**UPF0690 protein C1orf52 homolog (Q9CWU4) in Mus musculus**

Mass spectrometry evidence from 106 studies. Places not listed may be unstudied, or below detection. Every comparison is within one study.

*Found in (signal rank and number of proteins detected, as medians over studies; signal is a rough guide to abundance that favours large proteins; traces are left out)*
* E0771 cells	#500 of 6000 (1 study)
* lung tumor-derived cells	#640 of 1800 (1 study)
* glomerulus	#2300 of 6200 (2 studies, 2100 to 2500)
* lung adenocarcinoma cells	#2200 of 5500 (1 study)
* small cell lung cancer cells	#2400 of 5700 (1 study)
* RAW264.7 cells	#1700 of 2800 (1 study)
* retina	#2500 of 6100 (3 studies, 2000 to 4100)
* muscle	#2000 of 3500 (1 study)
* cortical GFP-negative cells	#2000 of 3200 (1 study)
* muscle stem cells	#3000 of 6900 (1 study)
* mini-oocytes	#2900 of 6000 (1 study)
* immortalized bone marrow-derived macrophages	#2700 of 5400 (2 studies, 1900 to 3600)
* spermatogonia	#2500 of 4600 (1 study)
* microglia	#3300 of 7400 (3 studies, 1800 to 4800)
* T cells	#3400 of 7400 (1 study)
* lung	#3700 of 8400 (3 studies, 2200 to 5100)
* cortical neurons	#3300 of 6900 (3 studies, 2800 to 3500)
* NIH-3T3 cells	#3300 of 6800 (3 studies, 2800 to 3500)
* podocytes	#3500 of 7400 (1 study)
* spinal cord stem cell cultures	#3600 of 7700 (1 study)
* neuroblastoma tumor	#3800 of 8200 (2 studies, 3100 to 4500)
* embryonic stem cells	#3300 of 6400 (7 studies, 2200 to 5000)
* activated splenocytes	#3000 of 5000 (1 study)
* pancreatic cancer cells	#3500 of 7100 (1 study)
* cerebral cortex	#3500 of 6800 (3 studies, 3200 to 4700)
* blood myeloid cells	#3300 of 6000 (1 study)
* embryonic cerebral cortex	#3400 of 6200 (2 studies, 2300 to 4400)
* cerebellum	#3500 of 6500 (2 studies, 3100 to 4000)
* bone marrow-derived macrophages	#3900 of 7800 (1 study)
* BMA3.1A7 cells	#3300 of 5500 (1 study)
* MH22a cells	#3500 of 6300 (1 study)
* MutuDC cells	#3600 of 6400 (1 study)
* diaphragm	#3600 of 6100 (1 study)
* CD8+ T cells	#3800 of 6700 (5 studies, 3400 to 4500)
* kidney	#4300 of 8700 (2 studies, 2300 to 6400)
* Hepa 1-6 cells	#4200 of 7800 (1 study)
* colon epithelial cells	#3700 of 5800 (2 studies, 3200 to 4100)
* testis	#4600 of 8900 (2 studies)
* J774A.1 cells	#3800 of 5900 (1 study)
* heart	#3700 of 5400 (2 studies, 2600 to 4700)
* spinal cord	#4100 of 6900 (1 study)
* cancer-associated fibroblasts	#3700 of 5500 (1 study)
* BV-2 cells	#4200 of 7100 (2 studies, 4100 to 4300)
* brain	#4400 of 7800 (7 studies, 2600 to 5400)
* B16-F10 cells	#4300 of 7400 (1 study)
* forebrain	#4400 of 7600 (1 study)
* CGR8 cells	#4000 of 6000 (1 study)
* cytotoxic T cells	#4000 of 6000 (1 study)
* CD4+ T cells	#4400 of 6900 (2 studies, 4200 to 4500)
* somites	#4600 of 7500 (1 study)
* embryonic fibroblasts	#4400 of 6800 (7 studies, 2700 to 6200)
* embryo head	#4600 of 7400 (1 study)
* anterior presomitic mesoderm	#4700 of 7500 (1 study)
* Th2 cells	#4600 of 7200 (1 study)
* activated B cells	#5000 of 7800 (2 studies, 4500 to 5400)
* posterior presomitic mesoderm	#4900 of 7400 (1 study)
* liver	#5700 of 8600 (5 studies, 1900 to 6400)
* thymus	#5600 of 8000 (1 study)
* spinal cord macrophages	#5800 of 8400 (1 study)
* glomeruli	#6400 of 9700 (1 study)
* striatum	#6100 of 8800 (1 study)
* kidney glomerulus	#6100 of 8800 (1 study)

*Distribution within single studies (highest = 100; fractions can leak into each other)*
* microglia 100, BV-2 cells 56, cultured microglia 16

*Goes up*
* anti-IgM (40 h) vs naive [B cells purified from lymph nodes of adult C57BL/6 mice]: 1.9-fold (n=3)
* anti-IgM + anti-CD40 (40 h) vs naive [B cells purified from lymph nodes of adult C57BL/6 mice]: 1.9-fold (n=3)
* FOXK1 overexpression vs empty vector, both activated with CD3/CD28 for 24 h [primary CD4+ T cells from mice transduced with a Foxk1 vector vs primary CD4+ T cells from mice transduced with an empty vector]: 1.7-fold (n=4)
* CCl4 vs olive oil control [liver of male C57BL/6 mice]: 1.4-fold (n=3)
* chronic hypoxia vs standard chow diet (normoxia) [right ventricle of adult mice]: 1.9-fold (n=4)
* early diplotene vs late pachytene spermatocytes [sorted male germ cells from mouse testis]: 1.9-fold (n=3)

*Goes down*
* Compound 27 Elovl1 inhibitor (7 days) vs vehicle [membrane fraction of bone marrow cells from INR leukemic mice co-cultured with bone marrow endothelial cells]: 1.6-fold (n=3)
* NMDA-induced chemical LTD vs untreated [primary cortical neurons cultured from E16.5 C57BL/6 mouse embryos]: 1.8-fold (n=4)
* CYLD-deficient vs wild-type, day 3 of reprogramming [mouse embryonic fibroblasts and early iPSC colonies during reprogramming with Yamanaka factors]: 2.1-fold (n=3)
* CYLD-deficient vs wild-type, day 4 of reprogramming [mouse embryonic fibroblasts and early iPSC colonies during reprogramming with Yamanaka factors]: 2.4-fold (n=3)
* 4 weeks vs 1 week of age [kidney of C57BL/6J mice]: 1.9-fold (n=10)
* Slc6a6 (TauT) knockout vs wild type [Lin-negative leukemia stem cells sorted from spleens of leukemic mice]: 2-fold (n=5)
* NPLC0393 vs no NPLC0393, both with CCl4 [liver of male C57BL/6 mice]: 1.4-fold (n=3)
* postnatal day 10 vs day 5 [oocytes isolated from mouse ovaries]: quantified only in P5 (n=6)

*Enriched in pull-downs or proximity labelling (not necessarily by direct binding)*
* MECP2 BioID pull-down vs luciferase BioID control [BioID streptavidin pull-downs from cultured mouse cortical neurons]: 5.7-fold (n=3)
* APEX2-CDK3 proximity labeling vs control AAV [biotin-phenol proximity-labeled streptavidin pull-downs from AAV-infected primary mouse cortical neurons]: quantified only in APEX2-CDK3 (n=3)

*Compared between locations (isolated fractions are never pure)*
* kidney vs brain [Mus musculus]: 1.6-fold lower (n=2)
* liver vs brain [Mus musculus]: 1.7-fold lower (n=2)
* nucleus vs cytosol [mouse neural stem cells]: 1.6-fold lower (n=4)

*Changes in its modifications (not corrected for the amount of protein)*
* S156 phosphorylation (Q9CWU4): ruxolitinib and EPO vs EPO alone, wild-type JAK2 [mouse Ba/F3 pro-B cells expressing JAK2]: 2-fold lower (n=4)
* S156 phosphorylation (Q9CWU4): Ybx1 shRNA knockdown vs non-targeting shRNA [mouse Ba/F3 pro-B cells expressing JAK2 V617F]: 1.8-fold lower (n=4)